# Tc00.1047053511901.30, GP-PDE domain-containing protein, Trypanosoma cruzi [Q4CRB4]

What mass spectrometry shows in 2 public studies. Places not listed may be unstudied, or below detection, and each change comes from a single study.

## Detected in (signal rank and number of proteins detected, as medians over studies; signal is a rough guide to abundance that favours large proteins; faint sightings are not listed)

• epimastigotes: rank 1900 of 7500 (1 study)
• cultured cells: rank 1100 of 1900 (1 study)

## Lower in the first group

• amastigote vs epimastigote stage, in Trypanosoma cruzi CL Brener parasites: 3.2-fold (n=8)